Title: ycjG L-Ala-D/L-Glu epimerase, Escherichia coli

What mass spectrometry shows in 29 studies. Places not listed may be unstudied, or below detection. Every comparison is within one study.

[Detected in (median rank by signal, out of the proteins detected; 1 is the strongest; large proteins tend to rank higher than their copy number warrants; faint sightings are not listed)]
• cultured cells — no. 1100 of 2200 (20 studies, middle half 880 to 1500)
• cultured cells (Escherichia coli with Escherichia virus T7) — no. 1200 of 2700 (1 study)
• biofilm — no. 1100 of 2100 (2 studies)
• cultured cells (Escherichia coli with Piromyces finnis) — no. 990 of 1600 (1 study)
• cultured cells (Escherichia coli with Escherichia phage hildybeyeler) — no. 1500 of 2400 (1 study)

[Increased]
• Escherichia coli K-12 DH5α cells grown in M9LB medium | early stationary phase vs exponential phase | 1.5x (n=3)
• Escherichia coli ATCC 25922 grown to early stationary phase in Mueller-Hinton broth | nitroxoline-resistant mutant M7 vs wild type | 2x (n=4)
• soluble fraction of E. coli delta metC cells grown in minimal medium to stationary phase | Resc4 expression vs natural metC expression | 1.5x (n=3)

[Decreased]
• biofilms of Escherichia coli strain Ec223 | TMN vs water control | 1.8x (n=4)
• Escherichia coli W3110 Δrha cells carrying a rhamnose-inducible expression vector, grown in LB | periplasmic hGH production (Hbp signal peptide) vs empty vector | quantified only in empty vector (n=3)
• Escherichia coli W3110 Δrha cells carrying a rhamnose-inducible expression vector, grown in LB | periplasmic hGH production (OmpA signal peptide) vs empty vector | quantified only in empty vector (n=3)
• Escherichia coli W3110 Δrha cells carrying a rhamnose-inducible expression vector, grown in LB | periplasmic hGH production (PhoA signal peptide) vs empty vector | quantified only in empty vector (n=3)
• Escherichia coli K-12 MG1655 cells grown in Gutnick minimal medium and nitrogen-starved for 24 h | hfq deletion vs wild type | 1.3x (n=3)
• Escherichia coli cells grown in M9 minimal medium | glucose plus casamino acids vs glucose only, strain LY177 | 1.9x (n=3)

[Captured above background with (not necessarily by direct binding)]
• soluble lysate of Escherichia coli on Ni-NTA columns | Resc4 pull-down vs column without bait | 6.2x (n=2)